LHFPL4 – LHFPL tetraspan subfamily member 4 protein in Homo sapiens

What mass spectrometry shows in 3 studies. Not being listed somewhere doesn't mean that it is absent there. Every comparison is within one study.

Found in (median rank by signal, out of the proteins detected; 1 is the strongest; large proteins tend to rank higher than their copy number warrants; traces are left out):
  Merkel cell carcinoma xenograft tumor (Homo sapiens with Mus musculus) | rank 4900 of 11000 (1 study)

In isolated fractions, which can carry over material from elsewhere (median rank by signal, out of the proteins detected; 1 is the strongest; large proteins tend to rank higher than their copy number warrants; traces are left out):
  IMR-5 cells, plasma membrane | rank 1100 of 4500 (1 study)

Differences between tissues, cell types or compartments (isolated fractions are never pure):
  density fraction 4 (endo-lysosomal-enriched EVs) vs fraction 1 (plasma membrane-enriched EVs), in extracellular vesicles isolated by density gradient from postmortem brain tissue of individuals with Alzheimer's disease: 2.9x lower (n=8)
  density fraction 8 vs fraction 1, in extracellular vesicles isolated by density gradient from postmortem brain tissue of individuals with Alzheimer's disease: 3x lower (n=5)